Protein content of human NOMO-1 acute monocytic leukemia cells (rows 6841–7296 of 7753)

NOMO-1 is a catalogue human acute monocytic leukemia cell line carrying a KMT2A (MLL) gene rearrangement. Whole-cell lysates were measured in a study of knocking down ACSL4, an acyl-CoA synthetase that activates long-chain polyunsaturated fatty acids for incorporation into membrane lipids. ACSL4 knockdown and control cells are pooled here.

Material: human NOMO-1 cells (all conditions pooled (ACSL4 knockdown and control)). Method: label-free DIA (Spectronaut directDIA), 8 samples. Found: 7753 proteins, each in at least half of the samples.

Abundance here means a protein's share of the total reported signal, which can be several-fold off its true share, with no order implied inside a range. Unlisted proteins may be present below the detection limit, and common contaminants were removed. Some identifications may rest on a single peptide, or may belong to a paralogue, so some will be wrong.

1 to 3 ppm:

- AAMDC
- ABRAXAS1
- ACSM3
- ADAT2
- AFAP1L1
- AHRR
- AKTIP
- ALDH3B1
- ALKBH8
- ALS2
- AMMECR1L
- AMOTL1
- ANAPC11
- ANGEL1
- ANGEL2
- ANTKMT
- AP4E1
- APEX2
- APOE
- AREL1
- ARHGAP10
- ARHGAP11A
- ARHGAP24
- ARHGAP5
- ARHGEF10
- ARHGEF11
- ARID3B
- ARID4A
- ARK2N
- ARL13B
- ARL5B
- ARL6
- ARMH3
- ASB2
- ASNSD1
- ATL1
- ATN1
- ATP8A1
- B4GALT3
- BACH1
- BAG4
- BCAS3
- BCOR
- BCR
- BDP1
- BIRC5
- BPGM
- BPI
- BTBD9
- C15orf39
- C16orf87
- C19orf12
- C2CD2L
- C3
- C4orf33
- C5orf24
- CACUL1
- CALCOCO1
- CARMIL1
- CAVIN2
- CBLB
- CBS
- CCDC106
- CCDC186
- CCDC28A
- CCDC71L
- CCM2
- CCNDBP1
- CCNF
- CCNQ
- CCNY
- CCP110
- CDC26
- CDT1
- CENPO
- CEP250
- CEP95
- CFAP410
- CHD6
- CLEC2A
- CLK4
- CLSPN
- CNNM4
- CNPY4
- CNST
- COMMD3
- COMMD9
- COP1
- CPTP
- CRELD2
- CRTC2
- CSGALNACT2
- CTH
- CYTH3
- DAAM1
- DAG1
- DAP
- DCAF6
- DDX11
- DENND4C
- DEPDC1B
- DFFB
- DNAJA4
- DNAJC15
- DNAJC25
- DNMT3B
- DPH6
- DVL3
- DYNC2I2
- DYNC2LI1
- EAF2
- EDEM2
- EFCAB6
- EGFL7
- EHBP1
- EHD2
- EID2
- EIF2AK1
- EIF2AK4
- EMSY
- ENOSF1
- EOGT
- EPB41L1
- EPG5
- EPN2
- ESS2
- ETV6
- EXTL3
- FAM117B
- FAM184B
- FAM8A1
- FANCA
- FANCG
- FBRSL1
- FBXW5
- FCGR1A/FCGR1BP
- FEZ2
- FIRRM
- FNBP1L
- FOXJ2
- FOXO1
- FOXRED2
- FUNDC1
- FYCO1
- GALNT3
- GALNT6
- GATA2
- GBP3
- GCC1
- GDPGP1
- GGT7
- GLCCI1
- GLRB
- GLRX2
- GNG2
- GOLM2
- GON7
- GP1BB
- GPANK1
- GPRIN1
- GPSM1
- GRAMD1A
- GRK3
- GTDC1
- GTF2H2C
- GTF3C6
- HAUS3
- HDAC5
- HDDC3
- HEATR4
- HEATR6
- HEMGN
- HERC1
- HERPUD1
- HEXD
- HMX3
- HOMER1
- HRC
- HSP90AB2P
- ICAM2
- ICE1
- IFITM1
- IFT74
- IGSF8
- INPP4B
- ISCA1
- ITFG1
- ITGB1BP1
- ITPKC
- JAK3
- JCHAIN
- JUP
- KAT5
- KATNAL1
- KBTBD6/KBTBD7
- KCMF1
- KDM4C
- KDM5A
- KDM6A
- KIAA1191
- KIF18A
- KIF1A
- KIF1B
- KIF1C
- KLHL18
- KLHL42
- KMT2C
- KMT5A
- L3MBTL3
- LACC1
- LDB1
- LIPE
- LLPH
- LRRC14
- LRRC42
- LZTR1
- MAF1
- MAN2A2
- MAP1A
- MAP2K5
- MAP7
- MED13L
- MED31
- MEF2A
- MEGF8
- MELTF
- MFI
- MFSD12
- MFSD14B
- MGA
- MICAL3
- MINDY1
- MMADHC
- MNT
- MPP7
- MRFAP1L2
- MSH4
- MSL2
- MTARC2
- MTBP
- MTCL2
- MTHFR
- MTRF1L
- MTSS2
- N4BP2
- NAA80
- NARF
- NCKAP5L
- NCOA7
- NEK4
- NEURL4
- NIN
- NME4
- NMNAT3
- NOL4L
- NOTCH2
- NR2C1
- NSMCE2
- NTHL1
- NUBPL
- OGFRL1
- OR8I2
- OTUD7B
- OTX1
- PC
- PCGF5
- PCTP
- PDE7A
- PDZD11
- PEX10
- PFKFB2
- PGM2L1
- PHF12
- PHF21A
- PHKA1
- PHYH
- PICK1
- PIK3C2B
- PLEKHB2
- PLXNC1
- PODXL2
- POGK
- POLR2J/POLR2J2/POLR2J3
- POLR3K
- POMGNT2
- PPIP5K1
- PPP1R13B
- PPP1R13L
- PPP1R35
- PRDM15
- PRKCQ
- PRNP
- PTPN18
- PTPRF
- PUS3
- PUSL1
- PXMP4
- RAB11FIP5
- RAB39B
- RAB42
- RAD54L
- RBFOX2
- RCOR2
- REXO1
- RIN1
- RINL
- RMDN2
- RMI1
- RNF220
- RNF41
- RNFT1
- RPUSD4
- RRAGC
- RSPRY1
- RUBCN
- RWDD2B
- RYBP
- S100A10
- SAMD4B
- SARAF
- SASH1
- SCAP
- SDC2
- SEMA4A
- SENP2
- SEPTIN10
- SH2B1
- SHANK3
- SHPRH
- SIAE
- SINHCAF
- SKA3
- SLC25A16
- SLC25A25
- SLC25A33
- SLC25A38
- SLC25A44
- SLC26A6
- SLC35A1
- SLC35B4
- SLC35F6
- SLC39A1
- SLC4A2
- SLC66A2
- SLC8A1
- SLC9A1
- SMARCA1
- SMIM7
- SMUG1
- SMYD2
- SNAPC1
- SNAPC3
- SNTB2
- SNX11
- SNX19
- SP110
- SPAG1
- SPICE1
- SPIN4
- SPRY2
- SPTB
- SRR
- SRXN1
- SSBP3
- ST3GAL2
- ST7
- STAR
- STARD4
- STYX
- SZT2
- TAF11
- TAF8
- TAF9B
- TANC1
- TASL
- TBC1D8
- TBCEL
- TCEAL1
- TDRKH
- TEC
- TECPR1
- TERF1
- TFAP2A
- TFDP2
- TIMM8A
- TIMM9
- TIPIN
- TMBIM1
- TMCO6
- TMEM104
- TMEM120B
- TMEM131L
- TMEM39A
- TMEM39B
- TMEM87B
- TMEM9
- TNFAIP3
- TNFAIP8L1
- TNFSF13B
- TNRC18
- TPK1
- TRAPPC14
- TRIM59
- TRMT2B
- TRNAU1AP
- TRPC4AP
- TSC2
- TSPAN4
- TTPAL
- TWSG1
- TXNDC16
- TYSND1
- UBAP1
- UBE2B
- UBE3B
- USP20
- USP40
- USPL1
- VDR
- VEZT
- VMA22
- WASH6P
- WDFY2
- WDFY4
- WDR62
- WDSUB1
- WHR1
- WWOX
- YIPF1
- ZBTB10
- ZBTB48
- ZC3H12A
- ZCCHC7
- ZER1
- ZFAND5
- ZFP36L2
- ZFPM1
- ZKSCAN8
- ZMAT5
- ZNF184
- ZNF224
- ZNF324
- ZNF407
- ZNF460
- ZNF480
- ZNF511
- ZNF526
- ZNF551
- ZNF580
- ZNF587
- ZNF644
- ZNF655
- ZNF670
- ZNF708
- ZNF724
- ZRANB3